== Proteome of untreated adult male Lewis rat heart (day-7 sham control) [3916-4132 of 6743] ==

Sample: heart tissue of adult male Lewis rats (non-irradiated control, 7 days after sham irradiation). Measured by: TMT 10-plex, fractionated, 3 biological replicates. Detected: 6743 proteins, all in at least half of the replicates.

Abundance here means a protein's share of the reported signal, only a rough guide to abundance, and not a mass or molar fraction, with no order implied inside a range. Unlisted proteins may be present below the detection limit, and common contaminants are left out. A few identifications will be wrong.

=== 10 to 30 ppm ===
- A0A0G2K613, Uncharacterized protein
- A0JPQ7, Uncharacterized protein C19orf47 homolog
- Adam17 [Q9Z1K9]
- Adgrl2 [D3ZNG0]
- Adissp [Q4KM45]
- Adnp [Q9JKL8]
- Adss [D4AEP0]
- Agap3 [A0A0G2JZ83]
- Akap7 [A0A0A0MXX1]
- Ankrd13a [Q5U313]
- Apbb1 [P46933]
- Apoc3 [A0A0G2K8Q1]
- Arrb1 [P29066]
- Arsb [B4F7E2]
- Arse [Q32KK0]
- Atg9a [Q5FWU3]
- Atp23 [M0R4I7]
- Becn1 [Q91XJ1]
- Bloc1s4 [G3V6R9]
- Bmp2k [F1M7M4]
- Brox [Q4V8K5]
- C8g [D3ZPI8]
- Casz1 [F1M0M0]
- Ccdc115 [B2GV96]
- Cd63 [P28648]
- Cgnl1 [D4A3V5]
- Chmp5 [Q4QQV8]
- Clns1a [Q6P9X1]
- Cnot2 [A0A0G2K717]
- Coa5 [D3ZB55]
- Comtd1 [D3ZM21]
- Copz1 [D4A8T3]
- Cpsf3 [Q499P4]
- Crbn [Q56AP7]
- Ctbp2 [Q9EQH5]
- Cybb [Q9ERL1]
- Dab2 [F1LMP9]
- Ddc [D3ZMA5]
- Dennd1b [D3Z8F6]
- Dennd5b [M0R5A9]
- Deptor [F1M8Y4]
- Dhx16 [Q6MG13]
- Dmtn [B2GUY4]
- Dnajc30 [B2RYV0]
- Dnttip2 [D3ZHM7]
- Dpp8 [D3ZHQ1]
- Dtd1 [B0K014]
- Dus3l [Q3KRC5]
- Eif2b3 [P70541]
- Eif4e2 [A0A0U1RRU1]
- Eif6 [A0A0G2K110]
- Eln [Q99372]
- Emc4 [D4A0W1]
- Epha2 [D3ZBN3]
- Erg [A0A0G2JWE9]
- Exog [D3ZTW9]
- Exosc9 [Q4QR75]
- F13b [F6Q1N1]
- Fam192a [Q6AY90]
- Fbxo30 [Q5XI67]
- Fhod1 [A0A0G2JZ38]
- Fndc3b [D4A0W7]
- Fut8 [Q6EV76]
- G22p1 [Q8VIB1]
- Gabarapl2 [P60522]
- Galns [A0A0G2K4H6]
- Gas6 [Q63772]
- Gfer [Q63042]
- Gimap9 [Q3ZAV4]
- Gngt2 [D3ZLD6]
- Golga1 [D4A6K4]
- Gpld1 [G3V8B1]
- gr [A8IRI3]
- H6pd [D4A7D7]
- Hacd2 [D3ZHG0]
- Heatr5a [F1LSK5]
- Hexim1 [Q5M9G1]
- Hist2h2ab [D3ZWE0]
- Icoslg [F1LVL2]
- Igfals [F1LRE2]
- Ilkap [Q9Z1Z6]
- Impdh1 [D3ZLZ7]
- Inpp5k [Q5XIU8]
- Irak1 [B2RYH5]
- Isy1 [Q6AYB3]
- Itch [A0A0G2K9T1]
- Itgb3 [Q8R2H2]
- Kctd10 [Q7TPL3]
- Kdsr [D3Z9P1]
- Kif13b [A0A0G2K8Z9]
- Lamtor2 [D4A465]
- Letmd1 [B0K026]
- Lix1l [Q5PQQ7]
- LOC100909750 [F1M0A6]
- LOC100912604 [Q99MI5]
- Map2k2 [P36506]
- Mat2b [A0A0G2JT30]
- Mcf2l [A0A0G2KA20]
- Mdp1 [D4A4U3]
- Mical2 [D4A1F2]
- Mknk1 [A0A0G2K3K7]
- Mlst8 [G3V7F1]
- Morf4l1 [Q6AYU1]
- Mrpl23 [Q63750]
- Mrps24 [A0A0G2K9G3]
- Msto1 [D3ZMW3]
- Mtmr12 [Q5FVM6]
- Mtmr9 [Q8K3W5]
- Mug2 [Q6IE52]
- Nck2 [D4A3M8]
- Ncstn [Q8CGU6]
- Ndc1 [Q6AXN4]
- Ndrg1 [Q6JE36]
- Nhsl1 [A0A0G2JZL4]
- Nif3l1 [Q4V7D6]
- Nmt2 [F1M110]
- Nop16 [Q1RP77]
- Nubp1 [Q5I0L4]
- Nudt12 [D4A2H8]
- Nudt16 [B2RYV2]
- Ogdhl [D3ZQD3]
- Olfml1 [Q66H86]
- Osbpl3 [D3ZHZ3]
- Otud6b [D3ZGY2]
- Oxld1 [M0R3T0]
- Pabpn1 [G3V7Z8]
- Palm2 [A0A096MIZ1]
- Pcdh7 [Q68HB5]
- Pdzd2 [F1M785]
- Pea15 [Q5U318]
- Pet100 [D3ZHD3]
- Pfkfb2 [Q9JJH5]
- Pgam5 [G3V9N1]
- Pgap1 [Q765A7]
- Pgrmc1 [P70580]
- Pgs1 [D4A5W8]
- Pik3r4 [P0C0R5]
- Pnkp [A0A0G2JUH4]
- Poldip3 [D4A2B0]
- Polg2 [D3ZYP7]
- Polr2j [D3ZQI0]
- Ppfibp2 [G3V9H6]
- Ppt1 [P45479]
- Ptpra [Q03348]
- Ptprc [P04157]
- Ptrhd1 [D3ZBG6]
- Pvr [Q9R1E1]
- Pygl [P09811]
- Q6P769, Nucleosome assembly protein 1-like 1
- Rabgef1 [G3V631]
- Rabl3 [D4A1C1]
- Rbm27 [F1M1R4]
- Rbm5 [B2GV05]
- Rbp1 [P02696]
- Rcc1l [D4AE90]
- Recql [Q6AYJ1]
- Rem1 [Q4KLY1]
- RGD1310429 [D3ZEJ9]
- RGD1560212 [A0JPQ5]
- Rint1 [D4A4T6]
- Ripor1 [Q4FZU8]
- Rnf146 [Q5XIK5]
- Rpap1 [Q3T1I9]
- Rt1da [Q6T4R6]
- Rtf1 [D3ZLH8]
- Sat2 [D3Z9J8]
- Sbf2 [B5DEJ9]
- Sdhaf3 [Q6TUF2]
- Selenon [F1LTZ2]
- Sema4b [Q4KM50]
- Setd7 [D4ADE5]
- Sgsm2 [D3ZW66]
- Sh3bp4 [G3V8J0]
- Sil1 [Q6P6S4]
- Slc25a44 [D3ZSN7]
- Slc6a6 [P31643]
- Smpdl3b [Q4V7D9]
- Spcs3 [D3ZF12]
- Spon1 [Q3B7D6]
- Sqstm1 [O08623]
- Srpk2 [A0A0G2JX62]
- Stam2 [Q5XHY7]
- Stk25 [Q6V9V9]
- Stx16 [A0A0G2K528]
- Tbcel [Q5PQJ7]
- Tgfbrap1 [A0A0G2JV19]
- Thoc7 [A0A0G2JWV8]
- Timm17a [O35092]
- Timmdc1 [Q6AY94]
- Tmcc1 [D3ZH14]
- Tmem223 [D4AC93]
- Tnpo3 [D4AAM0]
- Tnrc6b [A0A0G2K6R0]
- Tor3a [Q5M936]
- Tp53bp1 [F1M842]
- Trappc2l [B2RYU6]
- Trim63 [Q91Z63]
- Tsnax [Q9JHB5]
- Tspan9 [D4AAV9]
- Ttl [G3V8C8]
- Ube2v2 [A0A0G2JU07]
- Ubfd1 [G3V8E4]
- Ubqln4 [D4A3P1]
- Uchl5 [A0A0G2K2A5]
- Urod [B0BN55]
- Vrk1 [Q6AYA2]
- Vti1b [P58200]
- Washc4 [D4A7I6]
- Wipi2 [Q6AY57]
- Xrcc1 [Q9ESZ0]
- Zdhhc5 [Q2THW7]
- Zfp326 [A0A0G2K9Y9]
- Zfp330 [D3ZSN4]
- Zfp629 [D3ZJW5]
- Zhx2 [Q80VX4]
- Zmynd8 [A8C4G9]
- Znfx1 [F1LMA9]